## Equus caballus DPP8 (dipeptidyl-peptidase 8) [ENSECAP00000009141]

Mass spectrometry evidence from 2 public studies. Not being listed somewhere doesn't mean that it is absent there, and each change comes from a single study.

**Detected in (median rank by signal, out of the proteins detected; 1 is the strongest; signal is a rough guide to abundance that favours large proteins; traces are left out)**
  left ventricle  #1800 of 2700 (1 study)
  left atrium  #2500 of 4500 (1 study)
  right atrium  #2500 of 4800 (1 study)
  right ventricle  #2900 of 4600 (1 study)